Title: Small molecules identified in edible silkworm (Bombyx mori) sold in Italy

Silkworms (Bombyx mori) sold as food in Italy were extracted with ethanol and profiled by reversed-phase liquid chromatography with tandem mass spectrometry in positive ion mode. Silkworm pupae are a by-product of silk production and are eaten in several countries. Compounds were named by matching fragment spectra against reference libraries, so only a few are identified.

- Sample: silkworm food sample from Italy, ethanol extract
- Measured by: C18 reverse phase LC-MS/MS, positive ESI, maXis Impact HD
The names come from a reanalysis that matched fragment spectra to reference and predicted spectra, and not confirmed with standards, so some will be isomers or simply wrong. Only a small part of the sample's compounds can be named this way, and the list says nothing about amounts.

Histidine; Kynurenine; Lumichrome; Methionine sulfoxide; N6,N6,N6-Trimethyllysine; Phosphocholine; Riboflavin; Tryptophan; Tyrosine; Xanthurenic acid.

Tryptophan, kynurenine and xanthurenic acid all belong to the kynurenine pathway, which insects use to make eye pigments and which is well studied in silkworm. Riboflavin appears alongside lumichrome, a breakdown product that forms when the vitamin is exposed to light. Lumichrome may therefore partly reflect processing or handling.